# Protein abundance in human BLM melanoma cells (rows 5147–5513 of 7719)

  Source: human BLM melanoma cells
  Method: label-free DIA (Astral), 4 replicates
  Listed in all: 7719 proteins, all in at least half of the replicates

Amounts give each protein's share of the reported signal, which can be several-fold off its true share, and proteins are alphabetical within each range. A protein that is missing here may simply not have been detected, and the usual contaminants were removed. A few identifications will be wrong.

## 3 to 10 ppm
symbol	accession	protein_name
ABCD4	O14678	Lysosomal cobalamin transporter ABCD4
ABLIM3	O94929	Actin-binding LIM protein 3
ACBD6	Q9BR61	Acyl-CoA-binding domain-containing protein 6
ACTA1/ACTG2/ACTA2	P68133	Actin, alpha skeletal muscle
ACTBL2	Q562R1	Beta-actin-like protein 2
ACTMAP	Q5BKX5	Actin maturation protease
AGAP3	Q96P47	Arf-GAP with GTPase, ANK repeat and PH domain-containing protein 3
AHCYL2	Q96HN2	Adenosylhomocysteinase 3
AKAP10	O43572	A-kinase anchor protein 10, mitochondrial
ALDH1L2	Q3SY69	Mitochondrial 10-formyltetrahydrofolate dehydrogenase
ALG13	Q9NP73	UDP-N-acetylglucosamine transferase subunit ALG13
ALKBH3	Q96Q83	Alpha-ketoglutarate-dependent dioxygenase alkB homolog 3
ANKRD39	Q53RE8	Ankyrin repeat domain-containing protein 39
ANXA3	P12429	Annexin A3
AP4E1	Q9UPM8	AP-4 complex subunit epsilon-1
AP4S1	Q9Y587	AP-4 complex subunit sigma-1
ARFRP1	Q13795	ADP-ribosylation factor-related protein 1
ARID4A	P29374	AT-rich interactive domain-containing protein 4A
ARL14EP	Q8N8R7	ARL14 effector protein
ARPIN	Q7Z6K5	Arpin
ASPSCR1	Q9BZE9	Tether containing UBX domain for GLUT4
ATG13	O75143	Autophagy-related protein 13
ATG2B	Q96BY7	Autophagy-related protein 2 homolog B
ATP11C	Q8NB49	Phospholipid-transporting ATPase IG
ATPAF2	Q8N5M1	ATP synthase mitochondrial F1 complex assembly factor 2
AUH	Q13825	Methylglutaconyl-CoA hydratase, mitochondrial
BCL9L	Q86UU0	B-cell CLL/lymphoma 9-like protein
BCOR	Q6W2J9	BCL-6 corepressor
BCR	P11274	Breakpoint cluster region protein
BECN1	Q14457	Beclin-1
BIRC5	O15392	Baculoviral IAP repeat-containing protein 5
BLOC1S4	Q9NUP1	Biogenesis of lysosome-related organelles complex 1 subunit 4
BNIP2	Q12982	BCL2/adenovirus E1B 19 kDa protein-interacting protein 2
C11orf54	Q9H0W9	Ester hydrolase C11orf54
C19orf47	Q8N9M1	Uncharacterized protein C19orf47
C2CD2L	O14523	Phospholipid transfer protein C2CD2L
C7orf25	Q9BPX7	UPF0415 protein C7orf25
CAMLG	P49069	Guided entry of tail-anchored proteins factor CAMLG
CARD19	Q96LW7	Caspase recruitment domain-containing protein 19
CCN2	P29279	CCN family member 2
CCNT2	O60583	Cyclin-T2
CCP110	O43303	Centriolar coiled-coil protein of 110 kDa
CDC42EP3	Q9UKI2	Cdc42 effector protein 3
CDCA7L	Q96GN5	Cell division cycle-associated 7-like protein
CDK17	Q00537	Cyclin-dependent kinase 17
CEMIP2	Q9UHN6	Cell surface hyaluronidase CEMIP2
CENPC	Q03188	Centromere protein C
CENPV	Q7Z7K6	Centromere protein V
CEP350	Q5VT06	Centrosome-associated protein 350
CEP41	Q9BYV8	Centrosomal protein of 41 kDa
CHTF18	Q8WVB6	Chromosome transmission fidelity protein 18 homolog
CHTF8	P0CG13	Chromosome transmission fidelity protein 8 homolog
CHUK	O15111	Inhibitor of nuclear factor kappa-B kinase subunit alpha
CLCN3	P51790	H(+)/Cl(-) exchange transporter 3
CMIP	Q8IY22	C-Maf-inducing protein
COL12A1	Q99715	Collagen alpha-1(XII) chain
COMMD5	Q9GZQ3	COMM domain-containing protein 5
COQ2	Q96H96	4-hydroxybenzoate polyprenyltransferase, mitochondrial
COQ5	Q5HYK3	2-methoxy-6-polyprenyl-1,4-benzoquinol methylase, mitochondrial
CPPED1	Q9BRF8	Serine/threonine-protein phosphatase CPPED1
CRBN	Q96SW2	Protein cereblon
CTPS2	Q9NRF8	CTP synthase 2
CYTH3	O43739	Cytohesin-3
DCAF16	Q9NXF7	DDB1- and CUL4-associated factor 16
DCAF4	Q8WV16	DDB1- and CUL4-associated factor 4
DCAKD	Q8WVC6	Dephospho-CoA kinase domain-containing protein
DDX43	Q9NXZ2	Probable ATP-dependent RNA helicase DDX43
DENND4A	Q7Z401	C-myc promoter-binding protein
DENND4C	Q5VZ89	DENN domain-containing protein 4C
DGCR8	Q8WYQ5	Microprocessor complex subunit DGCR8
DGKA	P23743	Diacylglycerol kinase alpha
DHX40	Q8IX18	Probable ATP-dependent RNA helicase DHX40
DNAAF2	Q9NVR5	Protein kintoun
DOLK	Q9UPQ8	Dolichol kinase
DOP1B	Q9Y3R5	Protein DOP1B
DSCC1	Q9BVC3	Sister chromatid cohesion protein DCC1
DTL	Q9NZJ0	Denticleless protein homolog
DTX2	Q86UW9	Probable E3 ubiquitin-protein ligase DTX2
DVL2	O14641	Segment polarity protein dishevelled homolog DVL-2
E2F3	O00716	Transcription factor E2F3
EEF1AKMT4/EEF1AKMT4-ECE2	P0DPD7	EEF1A lysine methyltransferase 4
EIF4EBP1	Q13541	Eukaryotic translation initiation factor 4E-binding protein 1
EPN2	O95208	Epsin-2
EXOG	Q9Y2C4	Nuclease EXOG, mitochondrial
EXTL2	Q9UBQ6	Exostosin-like 2
FADS3	Q9Y5Q0	Fatty acid desaturase 3
FAM177A1	Q8N128	Protein FAM177A1
FAM3A	P98173	Protein FAM3A
FARP2	O94887	FERM, ARHGEF and pleckstrin domain-containing protein 2
FBH1	Q8NFZ0	F-box DNA helicase 1
FBXO6	Q9NRD1	F-box only protein 6
FCHSD2	O94868	F-BAR and double SH3 domains protein 2
FDX2	Q6P4F2	Ferredoxin-2, mitochondrial
FER	P16591	Tyrosine-protein kinase Fer
FIRRM	Q9NSG2	FIGNL1-interacting regulator of recombination and mitosis
FMNL1	O95466	Formin-like protein 1
FMNL3	Q8IVF7	Formin-like protein 3
FOXP4	Q8IVH2	Forkhead box protein P4
FSAF1	Q8NDD1	40S small subunit processome assembly factor 1
GATC	O43716	Glutamyl-tRNA(Gln) amidotransferase subunit C, mitochondrial
GBP2	P32456	Guanylate-binding protein 2
GDAP2	Q9NXN4	Ganglioside-induced differentiation-associated protein 2
GET1	O00258	Guided entry of tail-anchored proteins factor 1
GFER	P55789	FAD-linked sulfhydryl oxidase ALR
GLMP	Q8WWB7	Glycosylated lysosomal membrane protein
GLT8D1	Q68CQ7	Glycosyltransferase 8 domain-containing protein 1
GMEB1	Q9Y692	Glucocorticoid modulatory element-binding protein 1
GNA12	Q03113	Guanine nucleotide-binding protein subunit alpha-12
GNB1L	Q9BYB4	Guanine nucleotide-binding protein subunit beta-like protein 1
GOLPH3L	Q9H4A5	Golgi phosphoprotein 3-like
GPAT4	Q86UL3	Glycerol-3-phosphate acyltransferase 4
GSTCD	Q8NEC7	Glutathione S-transferase C-terminal domain-containing protein
GTSE1	Q9NYZ3	G2 and S phase-expressed protein 1
HAUS5	O94927	HAUS augmin-like complex subunit 5
HDAC4	P56524	Histone deacetylase 4
HECTD3	Q5T447	E3 ubiquitin-protein ligase HECTD3
HMG20B	Q9P0W2	SWI/SNF-related matrix-associated actin-dependent regulator of chromatin subfamily E member 1-related
HMGCL	P35914	Hydroxymethylglutaryl-CoA lyase, mitochondrial
HPSE	Q9Y251	Heparanase
HSD17B7	P56937	3-keto-steroid reductase/17-beta-hydroxysteroid dehydrogenase 7
HTRA2	O43464	Serine protease HTRA2, mitochondrial
HYI	Q5T013	Putative hydroxypyruvate isomerase
INO80E	Q8NBZ0	INO80 complex subunit E
INPP4B	O15327	Inositol polyphosphate 4-phosphatase type II
INTS4	Q96HW7	Integrator complex subunit 4
ITM2B	Q9Y287	Integral membrane protein 2B
ITM2C	Q9NQX7	Integral membrane protein 2C
JAK1	P23458	Tyrosine-protein kinase JAK1
KBTBD2	Q8IY47	Kelch repeat and BTB domain-containing protein 2
KCNAB2	Q13303	Voltage-gated potassium channel subunit beta-2
KCNMA1	Q12791	Calcium-activated potassium channel subunit alpha-1
KHK	P50053	Ketohexokinase
KIAA1217	Q5T5P2	Sickle tail protein homolog
KIFC3	Q9BVG8	Kinesin-like protein KIFC3
KLC4	Q9NSK0	Kinesin light chain 4
KLHL42	Q9P2K6	Kelch-like protein 42
KLHL9/KLHL13	Q9P2J3	Kelch-like protein 9
KMT2B	Q9UMN6	Histone-lysine N-methyltransferase 2B
L1CAM	P32004	Neural cell adhesion molecule L1
LATS1	O95835	Serine/threonine-protein kinase LATS1
LDLRAP1	Q5SW96	Low density lipoprotein receptor adapter protein 1
LENG8	Q96PV6	Leukocyte receptor cluster member 8
LGALS8	O00214	Galectin-8
LIX1L	Q8IVB5	LIX1-like protein
LLGL1	Q15334	Lethal(2) giant larvae protein homolog 1
LMCD1	Q9NZU5	LIM and cysteine-rich domains protein 1
LONP2	Q86WA8	Lon protease homolog 2, peroxisomal
LRR1	Q96L50	Leucine-rich repeat protein 1
LRRC20	Q8TCA0	Leucine-rich repeat-containing protein 20
LRRC41	Q15345	Leucine-rich repeat-containing protein 41
LRRC8D	Q7L1W4	Volume-regulated anion channel subunit LRRC8D
MAFG	O15525	Transcription factor MafG
MARCHF7	Q9H992	E3 ubiquitin-protein ligase MARCHF7
MAU2	Q9Y6X3	MAU2 chromatid cohesion factor homolog
MCL1	Q07820	Induced myeloid leukemia cell differentiation protein Mcl-1
MCM10	Q7L590	Protein MCM10 homolog
MCM8	Q9UJA3	DNA helicase MCM8
MED30	Q96HR3	Mediator of RNA polymerase II transcription subunit 30
MET	P08581	Hepatocyte growth factor receptor
METTL17	Q9H7H0	Ribosome assembly protein METTL17, mitochondrial
MFSD10	Q14728	Major facilitator superfamily domain-containing protein 10
MIB1	Q86YT6	E3 ubiquitin-protein ligase MIB1
MIER1	Q8N108	Mesoderm induction early response protein 1
MIS18BP1	Q6P0N0	Mis18-binding protein 1
MMADHC	Q9H3L0	Cobalamin trafficking protein CblD
MOB3A	Q96BX8	MOB kinase activator 3A
MPP1	Q00013	55 kDa erythrocyte membrane protein
MSRB3	Q8IXL7	Methionine-R-sulfoxide reductase B3
MT-CO1	P00395	Cytochrome c oxidase subunit 1
MTFP1	Q9UDX5	Mitochondrial fission process protein 1
MTFR1	Q15390	Mitochondrial fission regulator 1
MTHFSD	Q2M296	Methenyltetrahydrofolate synthase domain-containing protein
MTMR12	Q9C0I1	Myotubularin-related protein 12
MVB12A	Q96EY5	Multivesicular body subunit 12A
MYCBP	Q99417	c-Myc-binding protein
MYPN	Q86TC9	Myopalladin
NABP2	Q9BQ15	SOSS complex subunit B1
NCOA3	Q9Y6Q9	Nuclear receptor coactivator 3
NFRKB	Q6P4R8	Nuclear factor related to kappa-B-binding protein
NFYA	P23511	Nuclear transcription factor Y subunit alpha
NHEJ1	Q9H9Q4	Non-homologous end-joining factor 1
NHERF2	Q15599	Na(+)/H(+) exchange regulatory cofactor NHE-RF2
NOA1	Q8NC60	Nitric oxide-associated protein 1
NOCT	Q9UK39	Nocturnin
NPRL3	Q12980	GATOR1 complex protein NPRL3
NRP1	O14786	Neuropilin-1
NUFIP1	Q9UHK0	FMR1-interacting protein NUFIP1
OPHN1	O60890	Oligophrenin-1
ORC1	Q13415	Origin recognition complex subunit 1
OSBPL1A	Q9BXW6	Oxysterol-binding protein-related protein 1
OSBPL3	Q9H4L5	Oxysterol-binding protein-related protein 3
OSGEPL1	Q9H4B0	tRNA N6-adenosine threonylcarbamoyltransferase, mitochondrial
PAAT	Q9H8K7	ATPase PAAT
PAM	P19021	Peptidyl-glycine alpha-amidating monooxygenase
PANX1	Q96RD7	Pannexin-1
PARL	Q9H300	Presenilin-associated rhomboid-like protein, mitochondrial
PAWR	Q96IZ0	PRKC apoptosis WT1 regulator protein
PAXIP1	Q6ZW49	PAX-interacting protein 1
PCGF2	P35227	Polycomb group RING finger protein 2
PDCD2	Q16342	Programmed cell death protein 2
PDE4DIP	Q5VU43	Myomegalin
PGM2L1	Q6PCE3	Glucose 1,6-bisphosphate synthase
PHC3	Q8NDX5	Polyhomeotic-like protein 3
PHF2	O75151	Lysine-specific demethylase PHF2
PHKA1	P46020	Phosphorylase b kinase regulatory subunit alpha, skeletal muscle isoform
PIAS3	Q9Y6X2	E3 SUMO-protein ligase PIAS3
PIBF1	Q8WXW3	Progesterone-induced-blocking factor 1
PIP4K2B	P78356	Phosphatidylinositol 5-phosphate 4-kinase type-2 beta
PISD	Q9UG56	Phosphatidylserine decarboxylase proenzyme, mitochondrial
PLA2G15	Q8NCC3	Lysosomal phospholipase A and acyltransferase
PLEKHO2	Q8TD55	Pleckstrin homology domain-containing family O member 2
PLXNA1	Q9UIW2	Plexin-A1
PLXNB2	O15031	Plexin-B2
PMS1	P54277	PMS1 protein homolog 1
PNISR	Q8TF01	Arginine/serine-rich protein PNISR
POC1A	Q8NBT0	POC1 centriolar protein homolog A
POLR3D	P05423	DNA-directed RNA polymerase III subunit RPC4
POMK	Q9H5K3	Protein O-mannose kinase
PPIP5K2	O43314	Inositol hexakisphosphate and diphosphoinositol-pentakisphosphate kinase 2
PPP6R2	O75170	Serine/threonine-protein phosphatase 6 regulatory subunit 2
PRDM2	Q13029	PR domain zinc finger protein 2
PRKAR1B	P31321	cAMP-dependent protein kinase type I-beta regulatory subunit
PRMT6	Q96LA8	Protein arginine N-methyltransferase 6
PSMG4	Q5JS54	Proteasome assembly chaperone 4
PTPN9	P43378	Tyrosine-protein phosphatase non-receptor type 9
PUS3	Q9BZE2	tRNA pseudouridine(38/39) synthase
PWWP2A	Q96N64	PWWP domain-containing protein 2A
PXK	Q7Z7A4	PX domain-containing protein kinase-like protein
R3HDM4	Q96D70	R3H domain-containing protein 4
RAB38	P57729	Ras-related protein Rab-38
RAD1	O60671	Cell cycle checkpoint protein RAD1
RALGAPB	Q86X10	Ral GTPase-activating protein subunit beta
RAPGEF6	Q8TEU7	Rap guanine nucleotide exchange factor 6
RASA3	Q14644	Ras GTPase-activating protein 3
RASSF1	Q9NS23	Ras association domain-containing protein 1
RBKS	Q9H477	Ribokinase
RBM15B	Q8NDT2	Putative RNA-binding protein 15B
REPIN1	Q9BWE0	DNA-binding protein REPIN1
RHOB	P62745	Rho-related GTP-binding protein RhoB
RHPN2	Q8IUC4	Rhophilin-2
RMI2	Q96E14	RecQ-mediated genome instability protein 2
RNASEH1	O60930	Ribonuclease H1
RNF169	Q8NCN4	E3 ubiquitin-protein ligase RNF169
RNPC3	Q96LT9	RNA-binding region-containing protein 3
RPAP2	Q8IXW5	Putative RNA polymerase II subunit B1 CTD phosphatase RPAP2
RRM2B	Q7LG56	Ribonucleoside-diphosphate reductase subunit M2 B
RSBN1	Q5VWQ0	Lysine-specific demethylase 9
RSRC1	Q96IZ7	Serine/Arginine-related protein 53
RSRC2	Q7L4I2	Arginine/serine-rich coiled-coil protein 2
RUFY3	Q7L099	Protein RUFY3
RUSF1	Q96GQ5	RUS family member 1
SAMD9	Q5K651	Sterile alpha motif domain-containing protein 9
SASH1	O94885	SAM and SH3 domain-containing protein 1
SCAP	Q12770	Sterol regulatory element-binding protein cleavage-activating protein
SCLY	Q96I15	Selenocysteine lyase
SCRN2	Q96FV2	Secernin-2
SDC4	P31431	Syndecan-4
SEC14L1	Q92503	SEC14-like protein 1
SEC14L2	O76054	SEC14-like protein 2
SELENOH	Q8IZQ5	Selenoprotein H
SELENOS	Q9BQE4	Selenoprotein S
SETDB1	Q15047	Histone-lysine N-methyltransferase SETDB1
SETMAR	Q53H47	Histone-lysine N-methyltransferase SETMAR
SIK3	Q9Y2K2	Serine/threonine-protein kinase SIK3
SIRT3	Q9NTG7	NAD-dependent protein deacetylase sirtuin-3, mitochondrial
SIRT5	Q9NXA8	NAD-dependent protein deacylase sirtuin-5, mitochondrial
SIRT6	Q8N6T7	NAD-dependent protein deacylase sirtuin-6
SLC11A2	P49281	Natural resistance-associated macrophage protein 2
SLC14A1	Q13336	Urea transporter 1
SLC25A17	O43808	Peroxisomal membrane protein PMP34
SLC25A25	Q6KCM7	Mitochondrial adenyl nucleotide antiporter SLC25A25
SLC25A33	Q9BSK2	Solute carrier family 25 member 33
SLC25A35	Q3KQZ1	Solute carrier family 25 member 35
SLC33A1	O00400	Acetyl-coenzyme A transporter 1
SLC9A1	P19634	Sodium/hydrogen exchanger 1
SLC9A6	Q92581	Sodium/hydrogen exchanger 6
SLMAP	Q14BN4	Sarcolemmal membrane-associated protein
SMC5	Q8IY18	Structural maintenance of chromosomes protein 5
SMIM13	P0DJ93	Small integral membrane protein 13
SMURF2	Q9HAU4	E3 ubiquitin-protein ligase SMURF2
SNAPC1	Q16533	snRNA-activating protein complex subunit 1
SNX33	Q8WV41	Sorting nexin-33
SNX4	O95219	Sorting nexin-4
SPAG1	Q07617	Sperm-associated antigen 1
SPRYD7	Q5W111	SPRY domain-containing protein 7
SRGN	P10124	Serglycin
STK11IP	Q8N1F8	Serine/threonine-protein kinase 11-interacting protein
STK25	O00506	Serine/threonine-protein kinase 25
STK38L	Q9Y2H1	Serine/threonine-protein kinase 38-like
STRIP1	Q5VSL9	Striatin-interacting protein 1
STX17	P56962	Syntaxin-17
STXBP6	Q8NFX7	Syntaxin-binding protein 6
SYNE1	Q8NF91	Nesprin-1
SYNJ1	O43426	Synaptojanin-1
TAF12	Q16514	Transcription initiation factor TFIID subunit 12
TAF9	Q16594	Transcription initiation factor TFIID subunit 9
TANC2	Q9HCD6	Protein TANC2
TAOK1	Q7L7X3	Serine/threonine-protein kinase TAO1
TASOR2	Q5VWN6	Protein TASOR 2
TAX1BP1	Q86VP1	Tax1-binding protein 1
TBC1D2	Q9BYX2	TBC1 domain family member 2A
TCF20	Q9UGU0	Transcription factor 20
TCF3	P15923	Transcription factor E2-alpha
TDRD3	Q9H7E2	Tudor domain-containing protein 3
TFAP2D	Q7Z6R9	Transcription factor AP-2-delta
TFAP4	Q01664	Transcription factor AP-4
TFCP2	Q12800	Alpha-globin transcription factor CP2
THAP11	Q96EK4	THAP domain-containing protein 11
THEM4	Q5T1C6	Acyl-coenzyme A thioesterase THEM4
TIMP1	P01033	Metalloproteinase inhibitor 1
TLK1	Q9UKI8	Serine/threonine-protein kinase tousled-like 1
TMED3	Q9Y3Q3	Transmembrane emp24 domain-containing protein 3
TMEM165	Q9HC07	Putative divalent cation/proton antiporter TMEM165
TMEM181	Q9P2C4	Transmembrane protein 181
TMEM192	Q8IY95	Transmembrane protein 192
TMEM59	Q9BXS4	Transmembrane protein 59
TMEM87B	Q96K49	Transmembrane protein 87B
TMLHE	Q9NVH6	Trimethyllysine dioxygenase, mitochondrial
TMUB1	Q9BVT8	Transmembrane and ubiquitin-like domain-containing protein 1
TMUB2	Q71RG4	Transmembrane and ubiquitin-like domain-containing protein 2
TNC	P24821	Tenascin
TNFRSF10A	O00220	Tumor necrosis factor receptor superfamily member 10A
TNFRSF10B	O14763	Tumor necrosis factor receptor superfamily member 10B
TOMM5	Q8N4H5	Mitochondrial import receptor subunit TOM5 homolog
TP53BP2	Q13625	Apoptosis-stimulating of p53 protein 2
TRAPPC2/TRAPPC2B	P0DI81	Trafficking protein particle complex subunit 2
TRIM14	Q14142	Tripartite motif-containing protein 14
TRIM41	Q8WV44	E3 ubiquitin-protein ligase TRIM41
TRIOBP	Q9H2D6	TRIO and F-actin-binding protein
TRPV2	Q9Y5S1	Transient receptor potential cation channel subfamily V member 2
TSC2	P49815	Tuberin
TSEN2	Q8NCE0	tRNA-splicing endonuclease subunit Sen2
TSR3	Q9UJK0	18S rRNA aminocarboxypropyltransferase
TTL	Q8NG68	Tubulin--tyrosine ligase
TTPAL	Q9BTX7	Alpha-tocopherol transfer protein-like
TUBGCP6	Q96RT7	Gamma-tubulin complex component 6
TULP3	O75386	Tubby-related protein 3
TUT1	Q9H6E5	Speckle targeted PIP5K1A-regulated poly(A) polymerase
UBAC2	Q8NBM4	Ubiquitin-associated domain-containing protein 2
UBP1	Q9NZI7	Upstream-binding protein 1
UBXN4	Q92575	UBX domain-containing protein 4
UNC93B1	Q9H1C4	Protein unc-93 homolog B1
VANGL1	Q8TAA9	Vang-like protein 1
VMP1	Q96GC9	Vacuole membrane protein 1
VPS13C	Q709C8	Intermembrane lipid transfer protein VPS13C
VPS39	Q96JC1	Vam6/Vps39-like protein
VRK2	Q86Y07	Serine/threonine-protein kinase VRK2
WDCP	Q9H6R7	WD repeat and coiled-coil-containing protein
WIPF2	Q8TF74	WAS/WASL-interacting protein family member 2
XXYLT1	Q8NBI6	Xyloside xylosyltransferase 1
YIPF2	Q9BWQ6	Protein YIPF2
YOD1	Q5VVQ6	Ubiquitin thioesterase OTU1
ZCCHC7	Q8N3Z6	Zinc finger CCHC domain-containing protein 7
ZFAND2B	Q8WV99	AN1-type zinc finger protein 2B
ZFYVE1	Q9HBF4	Zinc finger FYVE domain-containing protein 1
ZFYVE19	Q96K21	Abscission/NoCut checkpoint regulator
ZKSCAN8	Q15776	Zinc finger protein with KRAB and SCAN domains 8
ZMYM1	Q5SVZ6	Zinc finger MYM-type protein 1
ZMYM2	Q9UBW7	Zinc finger MYM-type protein 2
ZNF143	P52747	Zinc finger protein 143
ZNF22	P17026	Zinc finger protein 22
ZNF609	O15014	Zinc finger protein 609
ZNF66	Q6ZN08	Zinc finger protein 66
ZNF706	Q9Y5V0	Zinc finger protein 706
ZNF768	Q9H5H4	Zinc finger protein 768
ZNF8	P17098	Zinc finger protein 8
ZZEF1	O43149	Zinc finger ZZ-type and EF-hand domain-containing protein 1